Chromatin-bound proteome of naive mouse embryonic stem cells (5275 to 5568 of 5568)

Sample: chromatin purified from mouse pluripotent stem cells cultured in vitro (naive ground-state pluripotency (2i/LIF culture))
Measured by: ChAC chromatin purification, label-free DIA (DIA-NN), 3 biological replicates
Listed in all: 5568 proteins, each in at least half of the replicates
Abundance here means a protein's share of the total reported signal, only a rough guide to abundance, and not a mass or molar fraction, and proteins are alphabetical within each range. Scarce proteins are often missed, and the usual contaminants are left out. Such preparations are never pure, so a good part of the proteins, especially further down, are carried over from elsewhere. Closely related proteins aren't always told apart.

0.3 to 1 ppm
Abl interactor 2 (Abi2): known location: cell projection and lamellipodium; Actin-binding LIM protein 1 (Ablim1): known location: cytoplasm and cytoskeleton; tRNA-specific adenosine deaminase 1 (Adat1); Adhesion G protein-coupled receptor L2 (Adgrl2): known location: postsynaptic cell membrane; Adenylosuccinate lyase (Adsl); AFG1-like ATPase (Afg1l): known location: mitochondrion; Jouberin (Ahi1): known location: cytoplasm and cytoskeleton; Adenylate kinase isoenzyme 6 (Ak6): known location: cytoplasm and nucleus; A-kinase anchor protein 13 (Akap13): known location: cytoplasm and cytosol; RAC-beta serine/threonine-protein kinase (Akt2): known location: cytoplasm and nucleus; Alsin (Als2); AP-5 complex subunit zeta-1 (Ap5z1): known location: cytoplasm and nucleus; Rho GTPase-activating protein 24 (Arhgap24): known location: cytoplasm and cytoskeleton; Polycomb group protein ASXL1 (Asxl1): known location: nucleus.
Activating transcription factor 7-interacting protein 2 (Atf7ip2): known location: nucleus; Methylglutaconyl-CoA hydratase, mitochondrial (Auh): known location: mitochondrion; Aurora kinase C (Aurkc): known location: nucleus and chromosome; BRCA1-associated protein (Brap): known location: cytoplasm; Fanconi anemia group J protein homolog (Brip1): known location: nucleus and cytoplasm; Cell adhesion molecule 1 (Cadm1): known location: cell membrane and synaptic cell membrane; CaM kinase-like vesicle-associated protein (Camkv): known location: cell membrane and cytoplasmic vesicle membrane; Coiled-coil domain-containing protein 138 (Ccdc138); Coiled-coil domain-containing 28A (Ccdc28a); G2/mitotic-specific cyclin-B3 (Ccnb3): known location: nucleus; Serine-rich coiled-coil domain-containing protein 2 (Ccser2): known location: cytoplasm and cytoskeleton; Cyclin-dependent kinase 10 (Cdk10): known location: cytoplasm and cytoskeleton; Centrosomal protein of 112 kDa (Cep112): known location: cytoplasm and cytoskeleton; Cilia- and flagella-associated protein 410 (Cfap410): known location: cell projection and cilium.
Metal transporter CNNM3 (Cnnm3): known location: cell membrane; COMM domain-containing protein 1 (Commd1): known location: nucleus and cytoplasm; COMM domain-containing protein 4 (Commd4): known location: cytoplasm and nucleus; COMM domain-containing protein 5 (Commd5): known location: nucleus and cytoplasm; Protein cramped-like (Cramp1): known location: nucleus; Cytoplasmic tRNA 2-thiolation protein 1 (Ctu1): known location: cytoplasm; Ubiquitin carboxyl-terminal hydrolase CYLD (Cyld): known location: cytoplasm and perinuclear region; Diacylglycerol kinase alpha (Dgka): known location: cytoplasm and cytosol; Putative pre-mRNA-splicing factor ATP-dependent RNA helicase DHX32 (Dhx32): known location: nucleus and mitochondrion; Dip2c protein (Dip2c); Dedicator of cytokinesis protein 11 (Dock11); Dedicator of cytokinesis protein 4 (Dock4): known location: cell membrane and cytoplasm; Protein downstream neighbor of Son (Donson): known location: nucleus; 2-(3-amino-3-carboxypropyl)histidine synthase subunit 1 (Dph1): known location: nucleus and cytoplasm.
E3 ubiquitin-protein ligase DTX3L (Dtx3l): known location: cytoplasm and nucleus; tRNA-dihydrouridine(16/17) synthase [NAD(P)(+)]-like (Dus1l): known location: cytoplasm and nucleus; Cytoplasmic dynein 2 heavy chain 1 (Dync2h1): known location: cytoplasm and cytoskeleton; Cilium assembly protein DZIP1L (Dzip1l): known location: cytoplasm and cytoskeleton; Ethanolamine-phosphate phospho-lyase (Etnppl): known location: mitochondrion; Protein FAM114A2 (Fam114a2); Protein FAM3C (Fam3c): known location: secreted and cytoplasmic vesicle; F-box/WD repeat-containing protein 8 (Fbxw8): known location: cytoplasm and perinuclear region; FERRY endosomal RAB5 effector complex subunit 3 (Ferry3): known location: cytoplasm and early endosome; Formin-like protein 2 (Fmnl2); Forkhead box protein O1 (Foxo1): known location: cytoplasm and nucleus; FERM domain-containing protein 6 (Frmd6): known location: cytoplasm and cell membrane; Fibroblast growth factor receptor substrate 2 (Frs2): known location: membrane; Fibrinogen silencer-binding protein (Fsbp): known location: nucleus.
Transcription factor GATA-4 (Gata4): known location: nucleus; Glutamyl-tRNA(Gln) amidotransferase subunit B, mitochondrial (Gatb): known location: mitochondrion; DNA replication complex GINS protein PSF2 (Gins2): known location: nucleus and chromosome; Glutaredoxin-related protein 5, mitochondrial (Glrx5): known location: mitochondrion; Glycosyltransferase 8 domain-containing protein 1 (Glt8d1): known location: membrane; Glutamine synthetase (Glul): known location: cytoplasm and cytosol; Novel KRAB box and zinc finger, C2H2 type domain containing protein (Gm14295); Glia maturation factor gamma (Gmfg); Protein GPR107 (Gpr107): known location: cell membrane and Golgi; Growth factor receptor-bound protein 2 (Grb2): known location: nucleus and cytoplasm; Glucoside xylosyltransferase 1 (Gxylt1): known location: membrane; Histidine--tRNA ligase, mitochondrial (Hars2): known location: mitochondrion; Haloacid dehalogenase-like hydrolase domain-containing protein 2 (Hdhd2); HEAT repeat-containing protein 5A (Heatr5a).
3-hydroxyisobutyryl-CoA hydrolase, mitochondrial (Hibch): known location: mitochondrion; Hippocalcin-like protein 1 (Hpcal1): known location: membrane; BLOC-2 complex member HPS3 (Hps3): known location: cytoplasm and cytosol; Heat shock factor protein 2 (Hsf2): known location: cytoplasm and nucleus; Interferon-induced transmembrane protein 1 (Ifitm1): known location: cell membrane and lysosome; Interferon-related developmental regulator 2 (Ifrd2); Intraflagellar transport protein 46 homolog (Ift46): known location: cytoplasm and cytoskeleton; Importin-13 (Ipo13): known location: cytoplasm and nucleus; Inosine triphosphate pyrophosphatase (Itpa): known location: cytoplasm; Kinesin light chain 4 (Klc4): known location: cytoplasm and cytoskeleton; L-2-hydroxyglutarate dehydrogenase, mitochondrial (L2hgdh): known location: mitochondrion; Lysosome-associated membrane glycoprotein 2 (Lamp2): known location: lysosome and endosome membrane; Ligand-dependent nuclear receptor corepressor-like protein (Lcorl): known location: nucleus; Low-density lipoprotein receptor-related protein 6 (Lrp6): known location: cell membrane and endoplasmic reticulum.
Leucine-rich repeat- and IQ domain-containing protein 1 (Lrriq1); Maged2 protein (Maged2); Dual specificity mitogen-activated protein kinase kinase 3 (Map2k3); Microtubule-associated protein RP/EB family member 2 (Mapre2): known location: cytoplasm and cytoskeleton; Microtubule-associated serine/threonine-protein kinase 4 (Mast4): known location: cytoplasm; Calcium uniporter protein, mitochondrial (Mcu): known location: mitochondrion; Mitochondrial fission factor (Mff): known location: mitochondrion and peroxisome; [F-actin]-monooxygenase MICAL3 (Mical3): known location: cytoplasm and cell cortex; MIT domain-containing protein 1 (Mitd1): known location: late endosome membrane and midbody; MLX-interacting protein (Mlxip): known location: cytoplasm and nucleus; Meiotic nuclear division protein 1 homolog (Mnd1): known location: nucleus; Motile sperm domain-containing protein 1 (Mospd1): known location: endoplasmic reticulum and Golgi; Large ribosomal subunit protein mL49 (Mrpl49): known location: mitochondrion; Small ribosomal subunit protein bS18m (Mrps18c): known location: mitochondrion.
Small ribosomal subunit protein bS6m (Mrps6): known location: mitochondrion; Cytochrome c oxidase subunit 2 (Mtco2): known location: mitochondrion; Mitochondrial fission regulator 2 (Mtfr2): known location: mitochondrion; N-myc proto-oncogene protein (Mycn): known location: nucleus; Myelin expression factor 2 (Myef2); NAD kinase 2, mitochondrial (Nadk2): known location: mitochondrion; NADH dehydrogenase [ubiquinone] 1 beta subcomplex subunit 11, mitochondrial (Ndufb11): known location: mitochondrion; Nuclear transcription factor Y subunit alpha (Nfya): known location: nucleus; Protein Niban 1 (Niban1): known location: cytoplasm and membrane; NACHT, LRR and PYD domains-containing protein 4F (Nlrp4f): known location: cytoplasm; Nuclear receptor-interacting protein 1 (Nrip1): known location: nucleus; Oocyte-expressed protein homolog (Ooep): known location: cytoplasm and nucleus; Oxysterol-binding protein-related protein 11 (Osbpl11): known location: late endosome membrane and Golgi; Oxysterol-binding protein-related protein 9 (Osbpl9): known location: late endosome membrane and Golgi.
OTU domain-containing protein 6A (Otud6a); Poly(ADP-ribose) glycohydrolase (Parg): known location: nucleus; Protein-L-isoaspartate O-methyltransferase domain-containing protein 2 (Pcmtd2): known location: cytoplasm; Pleckstrin homology domain-containing family A member 1 (Plekha1): known location: cytoplasm and cell membrane; Pleckstrin homology domain-containing family G member 5 (Plekhg5): known location: cytoplasm and perinuclear region; DNA polymerase subunit gamma-2 (Polg2): known location: mitochondrion; Protein O-linked-mannose beta-1,4-N-acetylglucosaminyltransferase 2 (Pomgnt2): known location: endoplasmic reticulum; Inorganic pyrophosphatase 2, mitochondrial (Ppa2): known location: mitochondrion; Apoptosis-stimulating of p53 protein 1 (Ppp1r13b): known location: cytoplasm and nucleus; RelA-associated inhibitor (Ppp1r13l): known location: cytoplasm and nucleus; Phostensin (Ppp1r18): known location: cytoplasm and cytoskeleton; Serine/threonine-protein phosphatase 6 regulatory subunit 1 (Ppp6r1): known location: cytoplasm; Prickle planar cell polarity protein 3 (Prickle3): known location: cytoplasm and cell membrane; 5'-AMP-activated protein kinase subunit gamma-1 (Prkag1).
26S proteasome non-ATPase regulatory subunit 10 (Psmd10): known location: cytoplasm and nucleus; Proteasome activator complex subunit 2 (Psme2); Tyrosine-protein phosphatase non-receptor type 12 (Ptpn12): known location: cytoplasm and cell junction; Receptor-type tyrosine-protein phosphatase gamma (Ptprg): known location: membrane; Uncharacterized protein C15orf39 homolog (Q3TEI4); Rab11 family-interacting protein 5 (Rab11fip5): known location: cytoplasm and recycling endosome membrane; Ras-related protein Rab-4B (Rab4b): known location: cell membrane and early endosome membrane; DNA repair protein RAD51 homolog 2 (Rad51b): known location: nucleus; Ras GTPase-activating protein 4 (Rasa4): known location: cytoplasm and cytosol; RAS guanyl-releasing protein 1 (Rasgrp1): known location: cytoplasm and cytosol; Roquin-2 (Rc3h2): known location: cytoplasm and p-body; RAB11-binding protein RELCH (Relch): known location: recycling endosome and Golgi; Rhophilin-2 (Rhpn2): known location: cytoplasm and perinuclear region; Receptor-interacting serine/threonine-protein kinase 1 (Ripk1): known location: cytoplasm and cell membrane.
Ribonuclease H1 (Rnaseh1): known location: cytoplasm; E3 ubiquitin-protein ligase RNF168 (Rnf168): known location: nucleus; RNA-binding protein Ro60 (RO60): known location: cytoplasm; Roundabout homolog 1 (Robo1): known location: cell membrane and cell projection; Ribosomal protein S6 kinase alpha-4 (Rps6ka4): known location: nucleus; RING finger and SPRY domain-containing protein 1 (Rspry1): known location: secreted; Rotatin (Rttn): known location: cytoplasm and cytoskeleton; Sacsin (Sacs): known location: cytoplasm; SANT and BTB domain regulator of class switch recombination (Sanbr); Serologically defined colon cancer antigen 8 homolog (Sdccag8): known location: cytoplasm and cytoskeleton; Signal peptidase complex catalytic subunit SEC11C (Sec11c): known location: endoplasmic reticulum; Protein transport protein Sec61 subunit alpha isoform 2 (Sec61a2): known location: endoplasmic reticulum; Thioredoxin reductase-like selenoprotein T (Selenot): known location: endoplasmic reticulum; Neuronal-specific septin-3 (Septin3): known location: cytoplasm and cytoskeleton.
Histone-lysine N-methyltransferase SETDB2 (Setdb2): known location: nucleus and chromosome; Mitochondrial ornithine transporter 1 (Slc25a15): known location: mitochondrion; Zinc transporter ZIP4 (Slc39a4): known location: cell membrane and recycling endosome membrane; Mothers against decapentaplegic homolog 3 (Smad3): known location: cytoplasm and nucleus; snRNA-activating protein complex subunit 1 (Snapc1): known location: nucleus; Sorting nexin-29 (Snx29); Spermatogenesis- and oogenesis-specific basic helix-loop-helix-containing protein 2 (Sohlh2): known location: nucleus and cytoplasm; Sphingosine kinase 2 (Sphk2): known location: lysosome and cytoplasm; Spindlin interactor and repressor of chromatin-binding protein (Spindoc): known location: nucleus and chromosome; Sterol regulatory element-binding protein 1 (Srebf1): known location: endoplasmic reticulum and Golgi; Microtubule nucleation factor SSNA1 (Ssna1): known location: nucleus and cytoplasm; Suppressor of tumorigenicity 7 protein (St7): known location: membrane; SCL-interrupting locus protein homolog (Stil): known location: cytoplasm and cytosol; Stromal interaction molecule 2 (Stim2): known location: endoplasmic reticulum.
Suppressor of fused homolog (Sufu): known location: cytoplasm and nucleus; Small ubiquitin-related modifier 3 (Sumo3): known location: cytoplasm and nucleus; Transforming acidic coiled-coil-containing protein 1 (Tacc1): known location: cytoplasm and nucleus; TBC1 domain family member 13 (Tbc1d13): known location: membrane and cytoplasm; Dual specificity testis-specific protein kinase 2 (Tesk2): known location: nucleus; Homeobox protein TGIF2 (Tgif2): known location: nucleus; THUMP domain-containing protein 1 (Thumpd1); TLC domain-containing protein 2 (Tlcd2): known location: cell membrane; TLE family member 5 (Tle5): known location: nucleus; Transmembrane and coiled-coil domain-containing protein 3 (Tmco3): known location: membrane; Transmembrane protein 126A (Tmem126a): known location: mitochondrion; Mechanosensitive cation channel TMEM63B (Tmem63b): known location: cell membrane and endoplasmic reticulum; Protein O-mannosyl-transferase TMTC4 (Tmtc4): known location: membrane and endoplasmic reticulum; Transmembrane and ubiquitin-like domain-containing protein 1 (Tmub1): known location: membrane and postsynaptic cell membrane.
EKC/KEOPS complex subunit Tprkb (Tprkb): known location: cytoplasm and cytosol; Trafficking protein particle complex subunit 13 (Trappc13); Trafficking protein particle complex subunit 5 (Trappc5): known location: Golgi and endoplasmic reticulum; Trafficking protein particle complex subunit 9 (Trappc9): known location: Golgi and endoplasmic reticulum; Thyroid receptor-interacting protein 6 (Trip6): known location: cytoplasm and cytoskeleton; Hamartin (Tsc1): known location: lysosome and cytoplasm; 18S rRNA aminocarboxypropyltransferase (Tsr3): known location: cytoplasm; Tetratricopeptide repeat protein 12 (Ttc12): known location: cytoplasm; Tetratricopeptide repeat protein 7B (Ttc7b): known location: cytoplasm and cytosol; Terminal uridylyltransferase 7 (Tut7): known location: cytoplasm; Twinfilin-2 (Twf2): known location: cytoplasm and cytoskeleton; Ubiquitin-like modifier-activating enzyme 5 (Uba5): known location: cytoplasm and nucleus; Ubiquitin-like protein 4A (Ubl4a): known location: cytoplasm and cytosol; Ubiquilin-2 (Ubqln2): known location: cytoplasm and nucleus.
UBX domain-containing protein 2B (Ubxn2b): known location: nucleus and cytoplasm; Netrin receptor UNC5C (Unc5c): known location: cell membrane and cell surface; Ubiquitin carboxyl-terminal hydrolase 53 (Usp53): known location: cell junction and tight junction; Vacuolar protein sorting-associated protein 37A (Vps37a): known location: late endosome membrane and nucleus; WD repeat and FYVE domain-containing protein 1 (Wdfy1): known location: early endosome; Integrator complex assembly factor WDR73 (Wdr73): known location: cytoplasm and cytoskeleton; XK-related protein 5 (Xkr5): known location: cell membrane; Y-box-binding protein 2 (Ybx2): known location: cytoplasm and nucleus; Protein YIPF5 (Yipf5): known location: Golgi and cytoplasmic vesicle; Zinc finger protein 109 (Zfp109); Zinc finger protein 362 (Zfp362); Zinc finger protein 459 (Zfp459); Zinc finger protein 869 (Zfp869); Regulator of sex-limitation candidate 16 (Zfp874a).
Zinc finger protein 941 (Zfp941); Zinc finger protein 977 (Zfp977); Zinc finger protein 993 (Zfp991); Zinc finger FYVE domain-containing protein 21 (Zfyve21): known location: cell junction and focal adhesion; GATA-type zinc finger protein 1 (Zglp1): known location: nucleus; Zinc finger with KRAB and SCAN domains 4 (Zkscan4); Zinc finger with KRAB and SCAN domains 8 (Zkscan8); Zinc finger protein 18 (Znf18): known location: nucleus; Zinc finger protein 330 (Znf330): known location: nucleus and nucleolus; Zinc finger protein 511 (Znf511): known location: nucleus; Zinc finger protein 787 (Znf787): known location: nucleus; Zinc finger protein 800 (Znf800): known location: nucleus; Zinc finger HIT domain-containing protein 2 (Znhit2); Uncharacterized protein ZSWIM9 (Zswim9).
Protein zyg-11 homolog B (Zyg11b).

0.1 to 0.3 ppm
RIKEN cDNA 9930021J03 gene (9930021J03Rik); Armadillo-like helical domain-containing protein 3 (Armh3): known location: Golgi and cytoplasm; Polyamine-transporting ATPase 13A3 (Atp13a3): known location: recycling endosome membrane and early endosome membrane; V-type proton ATPase subunit S1 (Atp6ap1): known location: endoplasmic reticulum and cytoplasmic vesicle; Coiled-coil domain-containing protein 146 (Ccdc146): known location: cytoplasm and cytoskeleton; Protein CEBPZOS (Cebpzos): known location: mitochondrion; Cytochrome c oxidase assembly factor 8 (Coa8): known location: mitochondrion; Drebrin (Dbn1): known location: cytoplasm and cell projection; ATP-dependent RNA helicase DDX4 (Ddx4): known location: cytoplasm and perinuclear region; DET1 homolog (Det1): known location: nucleus; Auxilin (Dnajc6): known location: cytoplasmic vesicle and clathrin-coated vesicle; Probable C-mannosyltransferase DPY19L4 (Dpy19l4): known location: membrane; Dermatan-sulfate epimerase (Dse): known location: endoplasmic reticulum and Golgi; Fanconi anemia group B protein homolog (Fancb): known location: nucleus; F-box only protein 34 (Fbxo34); Fasciculation and elongation protein zeta-2 (Fez2); Zinc finger protein 433 (Gm32687); Predicted gene, 49359 (Gm49359); GPN-loop GTPase 1 (Gpn1): known location: cytoplasm and nucleus; HMG box domain-containing 3 (Hmgxb3); Integrin beta-4 (Itgb4): known location: cell membrane and cell junction; Kinesin-associated protein 3 (Kifap3); Serine beta-lactamase-like protein LACTB, mitochondrial (Lactb): known location: mitochondrion; Leucine-rich repeat-containing G-protein coupled receptor 4 (Lgr4): known location: cell membrane; Protein mab-21-like 3 (Mab21L3).
Mitogen-activated protein kinase kinase kinase 5 (Map3k5): known location: cytoplasm and endoplasmic reticulum; Alpha-1,3-mannosyl-glycoprotein 4-beta-N-acetylglucosaminyltransferase B (Mgat4b): known location: Golgi; MISP family member 3 (Misp3); rRNA methyltransferase 1, mitochondrial (Mrm1): known location: mitochondrion; Myosin, heavy polypeptide 13, skeletal muscle (Myh13); Endonuclease 8-like 3 (Neil3): known location: nucleus and chromosome; 5'-nucleotidase (Nt5e): known location: cell membrane; Occludin (Ocln): known location: cell membrane and cell junction; Prolyl 3-hydroxylase OGFOD1 (Ogfod1): known location: cytoplasm and nucleus; Protein-L-isoaspartate O-methyltransferase domain-containing protein 1 (Pcmtd1): known location: cytoplasm and membrane; Phytanoyl-CoA dioxygenase, peroxisomal (Phyh): known location: peroxisome; Membrane-associated phosphatidylinositol transfer protein 2 (Pitpnm2): known location: endomembrane system and cytoplasm; Pleckstrin homology domain-containing, family G (with RhoGef domain) member 1 (Plekhg1); Calcium-independent phospholipase A2-gamma (Pnpla8): known location: endoplasmic reticulum and mitochondrion; Protein arginine N-methyltransferase 9 (Prmt9): known location: cytoplasm; Protein tyrosine phosphatase type IVA 2 (Ptp4a2): known location: cell membrane and early endosome; Rap1 GTPase-GDP dissociation stimulator 1 (Rap1gds1): known location: cytoplasm and cytosol; Ribonuclease T2-A (Rnaset2a/Rnaset2b): known location: secreted and lysosome; E3 ubiquitin-protein ligase RNF135 (Rnf135): known location: cytoplasm and stress granule; Retinoic acid receptor RXR-alpha (Rxra): known location: nucleus and cytoplasm; Syntenin-1 (Sdcbp): known location: cell junction and focal adhesion; Sodium/hydrogen exchanger 1 (Slc9a1): known location: cell membrane and basolateral cell membrane; Maspardin (Spg21): known location: cytoplasm; Transducin-like enhancer protein 1 (Tle1): known location: nucleus and cytoplasm; Trafficking protein particle complex 8 (Trappc8).
Testis-specific Y-encoded-like protein 5 (Tspyl5); Ubiquitin-associated domain-containing protein 1 (Ubac1): known location: cytoplasm; Intermembrane lipid transfer protein VPS13B (Vps13b): known location: recycling endosome membrane and cytoplasmic vesicle; Zinc finger E-box-binding homeobox 1 (Zeb1): known location: nucleus; Zinc finger protein 719 (Zfp719); Zinc finger protein 949 (Zfp949); Zinc finger protein 335 (Znf335): known location: nucleus; Zinc finger protein 431 (Znf431): known location: nucleus.

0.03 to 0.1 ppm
CD151 antigen (Cd151): known location: cell membrane; Cilia- and flagella-associated protein 97 (Cfap97); Fas-binding factor 1 (Fbf1): known location: cytoplasm and cytoskeleton; Predicted gene 10033 (Gm10033); Protein lin-52 homolog (Lin52); Small G protein signaling modulator 3 (Sgsm3): known location: cytoplasm; Spermatogenesis-associated protein 2 (Spata2): known location: cytoplasm and nucleus; Signal transducer and transcription activator 6 (Stat6): known location: cytoplasm and nucleus.
tRNA dimethylallyltransferase (Trit1): known location: mitochondrion and cytoplasm; Ubiquitin carboxyl-terminal hydrolase 11 (Usp11): known location: nucleus and cytoplasm; Ubiquitin carboxyl-terminal hydrolase 32 (Usp32): known location: Golgi.